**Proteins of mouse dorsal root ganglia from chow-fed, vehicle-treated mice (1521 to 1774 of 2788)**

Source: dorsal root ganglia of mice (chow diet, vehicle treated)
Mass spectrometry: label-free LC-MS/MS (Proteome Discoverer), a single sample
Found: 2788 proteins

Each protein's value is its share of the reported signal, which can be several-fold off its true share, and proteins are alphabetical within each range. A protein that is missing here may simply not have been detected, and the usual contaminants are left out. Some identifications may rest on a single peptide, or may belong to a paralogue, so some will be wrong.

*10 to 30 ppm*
ATP-binding cassette sub-family F member 1 (Abcf1); Costars family protein ABRACL (Abracl); Cytoplasmic aconitate hydratase (Aco1); Medium-chain acyl-CoA ligase ACSF2, mitochondrial (Acsf2); Adhesion G protein-coupled receptor B2 (Adgrb2); ADP-ribosylhydrolase ARH1 (Adprh); Adenylosuccinate synthetase isozyme 2 (Adss2); Alkylglycerone-phosphate synthase (Agps); Adenylate kinase 2, mitochondrial (Ak2); RAC-alpha serine/threonine-protein kinase (Akt1); AKT-interacting protein (Aktip); Delta-1-pyrroline-5-carboxylate dehydrogenase, mitochondrial (Aldh4a1); AP-1 complex subunit gamma (Ap1g1); Acylamino-acid-releasing enzyme (Apeh); Beta-2-glycoprotein 1 (Apoh); MICOS complex subunit Mic27 (Apool); ADP-ribosylation factor 6 (Arf6); ADP-ribosylation factor GTPase-activating protein 2 (Arfgap2); ADP-ribosylation factor-like protein 2 (Arl2); Isoaspartyl peptidase/L-asparaginase (Asrgl1).
V-type proton ATPase 116 kDa subunit a 1 (Atp6v0a1); V-type proton ATPase subunit G 2 (Atp6v1g2); Beta-2-microglobulin (B2m); Dual E2 ubiquitin-conjugating enzyme/E3 ubiquitin-protein ligase BIRC6 (Birc6); Biliverdin reductase A (Blvra); BRI3-binding protein (Bri3bp); Calretinin (Calb2); F-actin-capping protein subunit alpha-2 (Capza2); PAT complex subunit CCDC47 (Ccdc47); Coiled-coil domain-containing protein 6 (Ccdc6); CD44 antigen (Cd44); Cyclin-dependent kinase inhibitor 1B (Cdkn1b); Centromere protein V (Cenpv); Complement factor D (Cfd); Anamorsin (Ciapin1); Cold-inducible RNA-binding protein (Cirbp); CLIP associating protein 2 (Clasp2); Chloride channel protein (Clcn6); ATP-dependent Clp protease proteolytic subunit, mitochondrial (Clpp); Putative lipid scramblase CLPTM1 (Clptm1).
Clustered mitochondria protein homolog (Cluh); Chymase 1, mast cell (Cma1); Ciliary neurotrophic factor (Cntf); Contactin-1 (Cntn1); Coatomer subunit epsilon (Cope); COP9 signalosome complex subunit 6 (Cops6); COP9 signalosome complex subunit 8 (Cops8); Coronin-1B (Coro1b); Coronin-1C (Coro1c); Coronin-2B (Coro2b); Complexin-2 (Cplx2); Carnitine O-palmitoyltransferase 1, muscle isoform (Cpt1b); Peroxisomal carnitine O-octanoyltransferase (Crot); Procathepsin L (Ctsl); NADH-cytochrome b5 reductase 1 (Cyb5r1); Lanosterol 14-alpha demethylase (Cyp51a1); Lipoamide acyltransferase component of branched-chain alpha-keto acid dehydrogenase complex, mitochondrial (Dbt); Protein DEK (Dek); ATP-dependent RNA helicase DHX15 (Dhx15); H/ACA ribonucleoprotein complex subunit DKC1 (Dkc1).
Dematin (Dmtn); DnaJ homolog subfamily B member 11 (Dnajb11); Dedicator of cytokinesis 7 (Dock7); Protein dpy-30 homolog (Dpy30); Enoyl-CoA delta isomerase 2 (Eci2); Endothelial differentiation-related factor 1 (Edf1); Eukaryotic translation elongation factor 1 epsilon-1 (Eef1e1); Endonuclease/exonuclease/phosphatase family domain-containing protein 1 (Eepd1); EH domain-containing protein 4 (Ehd4); Translation initiation factor eIF2B subunit alpha (Eif2b1); Eukaryotic translation initiation factor 4 gamma 2 (Eif4g2); Eukaryotic translation initiation factor 5 (Eif5); Neutrophil elastase (Elane); ELAV-like protein 3 (Elavl3); Elastin (Eln); Erlin-2 (Erlin2); Exocyst complex component 2 (Exoc2); Exostosin-like 2 (Extl2); Acyl-CoA 6-desaturase (Fads2); FAS-associated factor 2 (Faf2).
Fetuin-B (Fetub); Flavin-containing monooxygenase 1 (Fmo1); Ferritin light chain 1 (Ftl1); FUN14 domain-containing protein 2 (Fundc2); FXYD domain-containing ion transport regulator (Fxyd2); Trifunctional purine biosynthetic protein adenosine-3 (Gart); Glutamine amidotransferase-like class 1 domain-containing protein 1 (Gatd1); Glutathione hydrolase 7 (Ggt7); Bcl-2-like protein 2 (Gm20521); Growth factor receptor-bound protein 2 (Grb2); Eukaryotic peptide chain release factor GTP-binding subunit ERF3A (Gspt1); Host cell factor 1 (Hcfc1); Beta-hexosaminidase subunit beta (Hexb); Protein HID1 (Hid1); High mobility group protein B1 (Hmgb1); High mobility group protein B2 (Hmgb2); Hydroxymethylglutaryl-CoA lyase, mitochondrial (Hmgcl); Heterogeneous nuclear ribonucleoprotein A0 (Hnrnpa0); Heterogeneous nuclear ribonucleoprotein H2 (Hnrnph2); Protein Hook homolog 3 (Hook3).
Heat shock-related 70 kDa protein 2 (Hspa2); Huntingtin (Htt); Isocitrate dehydrogenase [NADP], mitochondrial (Idh2); Interferon-induced protein with tetratricopeptide repeats 3B (Ifit3b); Immunoglobulin heavy constant mu (Ighm); Importin-7 (Ipo7); Ras GTPase-activating-like protein IQGAP2 (Iqgap2); Isovaleryl-CoA dehydrogenase, mitochondrial (Ivd); KN motif and ankyrin repeat domain-containing protein 4 (Kank4); Kinesin-like protein (Kif2a); LanC-like protein 2 (Lancl2); La-related protein 1 (Larp1); Delta(14)-sterol reductase LBR (Lbr); Protein lin-7 homolog C (Lin7c); Lysosomal acid lipase/cholesteryl ester hydrolase (Lipa); Lon protease homolog, mitochondrial (Lonp1); Leucine-rich repeat-containing protein 57 (Lrrc57); U6 snRNA-associated Sm-like protein LSm3 (Lsm3); Putative RNA-binding protein Luc7-like 2 (Luc7l2); Lymphocyte antigen 6A-2/6E-1 (Ly6a).
Dolichyl-diphosphooligosaccharide--protein glycosyltransferase subunit MAGT1 (Magt1); Methylmalonyl-CoA epimerase, mitochondrial (Mcee); Mast cell protease 4 (Mcpt4); Mitochondrial fission factor (Mff); Microsomal glutathione S-transferase 1 (Mgst1); Macrophage migration inhibitory factor (Mif); Ubiquitin carboxyl-terminal hydrolase MINDY-1 (Mindy1); Malectin (Mlec); Large ribosomal subunit protein bL9m (Mrpl9); Metallothionein (Mt3); Metastasis-associated protein MTA2 (Mta2); Serine/threonine-protein kinase mTOR (Mtor); Major urinary protein 1 (Mup1); Diphosphomevalonate decarboxylase (Mvd); Myb-binding protein 1A (Mybbp1a); Myosin-binding protein C, slow-type (Mybpc1); Unconventional myosin-Id (Myo1d); NEDD8-activating enzyme E1 regulatory subunit (Nae1); Protein NDRG4 (Ndrg4); NADH dehydrogenase [ubiquinone] 1 alpha subcomplex subunit 3 (Ndufa3).
NADH dehydrogenase [ubiquinone] 1 alpha subcomplex subunit 8 (Ndufa8); NADH dehydrogenase [ubiquinone] 1 beta subcomplex subunit 9 (Ndufb9); Cysteine desulfurase (Nfs1); NFU1 iron-sulfur cluster scaffold homolog, mitochondrial (Nfu1); Protein NipSnap homolog 1 (Nipsnap1); Nardilysin (Nrdc); FMR1-interacting protein NUFIP2 (Nufip2); Nuclear pore complex protein Nup155 (Nup155); Nuclear transport factor 2 (Nutf2); Oxysterol-binding protein 1 (Osbp); Phosphofurin acidic cluster sorting protein 1 (Pacs1); Poly(rC)-binding protein 4 (Pcbp4); Propionyl-CoA carboxylase beta chain, mitochondrial (Pccb); PEST proteolytic signal-containing nuclear protein (Pcnp); ProSAAS (Pcsk1n); PDS5 cohesin associated factor B (Pds5b); Peflin (Pef1); Prefoldin subunit 1 (Pfdn1); Prefoldin subunit 5 (Pfdn5); Pleckstrin homology-like domain family A member 3 (Phlda3).
Phytanoyl-CoA hydroxylase-interacting protein-like (Phyhipl); E3 ubiquitin-protein ligase Praja-2 (Pja2); 5'-3' exonuclease PLD3 (Pld3); Plexin domain-containing protein 2 (Plxdc2); Mitochondrial-processing peptidase subunit beta (Pmpcb); Pinin (Pnn); Purine nucleoside phosphorylase (Pnp); Protein O-glucosyltransferase 3 (Poglut3); Inorganic pyrophosphatase 2, mitochondrial (Ppa2); Protein phosphatase methylesterase 1 (Ppme1); Protein phosphatase 1 regulatory subunit 12A (Ppp1r12a); Serine/threonine-protein phosphatase 6 regulatory subunit 1 (Ppp6r1); Exopolyphosphatase PRUNE1 (Prune1); PC4 and SFRS1-interacting protein (Psip1); 26S proteasome regulatory subunit 6B (Psmc4); Prostaglandin reductase 2 (Ptgr2); Peptidyl-tRNA hydrolase 2, mitochondrial (Ptrh2); Ester hydrolase C11orf54 homolog (Q91V76); Ras-related protein Rab-10 (Rab10); Rab11 family-interacting protein 5 (Rab11fip5).
RAB3 GTPase activating protein subunit 2 (Rab3gap2); Ras-related protein Rab-6B (Rab6b); E3 SUMO-protein ligase RanBP2 (Ranbp2); RAP1 GTPase activating protein 2 (Rap1gap2); Serine hydrolase RBBP9 (Rbbp9); RNA binding protein fox-1 homolog 1 (Rbfox1); RNA-binding protein 3 (Rbm3); Protein RCC2 (Rcc2); Reticulocalbin-2 (Rcn2); E3 ubiquitin-protein ligase RNF14 (Rnf14); mRNA cap guanine-N(7) methyltransferase (Rnmt); Ribosomal protein eL22-like 1 (Rpl22l1); RuvB-like 2 (Ruvbl2); Spliceosome associated factor 3, U4/U6 recycling protein (Sart3); Secretogranin-3 (Scg3); Secernin-3 (Scrn3); SCY1-like protein 2 (Scyl2); Protein sel-1 homolog 1 (Sel1l); Septin (Septin5); Splicing factor 3A subunit 3 (Sf3a3).
Splicing factor 3B subunit 3 (Sf3b3); Vesicle transport protein SFT2B (Sft2d2); Adapter Sh3bgrl (Sh3bgrl); Mitochondrial dicarboxylate carrier (Slc25a10); Long-chain fatty acid transport protein 4 (Slc27a4); Sodium-dependent multivitamin transporter (Slc5a6); Small integral membrane protein 12 (Smim12); U1 small nuclear ribonucleoprotein 70 kDa (Snrnp70); U1 small nuclear ribonucleoprotein C (Snrpc); Small nuclear ribonucleoprotein-associated protein N (Snrpn); Alpha-1-syntrophin (Snta1); Sorting nexin-1 (Snx1); Extracellular superoxide dismutase [Cu-Zn] (Sod3); Sarcalumenin (Srl); Signal recognition particle 14 kDa protein (Srp14); Signal recognition particle 19 kDa protein (Srp19); Serrate RNA effector molecule homolog (Srrt); Serine/arginine-rich splicing factor 6 (Srsf6); Syntaxin-7 (Stx7); Sushi domain-containing protein 2 (Susd2).
Seminal vesicle secretory protein 3A (Svs3a); E3 ubiquitin-protein ligase synoviolin (Syvn1); Treacle ribosome biogenesis factor 1 (Tcof1); Transferrin receptor protein 1 (Tfrc); Calcium load-activated calcium channel (Tmco1); Putative divalent cation/proton antiporter TMEM165 (Tmem165); Dolichyl-diphosphooligosaccharide--protein glycosyltransferase subunit TMEM258 (Tmem258); Transmembrane protein 43 (Tmem43); Tropomodulin-3 (Tmod3); Protein O-mannosyl-transferase TMTC2 (Tmtc2); Thioredoxin-related transmembrane protein 4 (Tmx4); Troponin C, skeletal muscle (Tnnc2); DNA topoisomerase 2-beta (Top2b); Torsin-1A-interacting protein 1 (Tor1aip1); TP53-binding protein 1 (Tp53bp1); Transcription intermediary factor 1-beta (Trim28); Translin (Tsn); Tetratricopeptide repeat protein 1 (Ttc1); Splicing factor U2AF 35 kDa subunit (U2af1); NEDD8-activating enzyme E1 catalytic subunit (Uba3).
Ubiquitin-like modifier-activating enzyme 6 (Uba6); Ubiquitin-conjugating enzyme E2 K (Ube2k); Ubiquitin-protein ligase E3A (Ube3a); E3 UFM1-protein ligase 1 (Ufl1); Ubiquinol-cytochrome c reductase complex assembly factor 1 (Uqcc1); Vacuolar protein sorting-associated protein 26A (Vps26a); Vacuolar protein sorting-associated protein 26B (Vps26b); Vacuolar protein sorting-associated protein 4B (Vps4b); Vesicle transport through interaction with t-SNAREs homolog 1B (Vti1b); WD repeat-containing protein 7 (Wdr7); Exportin 7 (Xpo7); Transcriptional coactivator YAP1 (Yap1); Palmitoyltransferase ZDHHC17 (Zdhhc17); Zyxin (Zyx).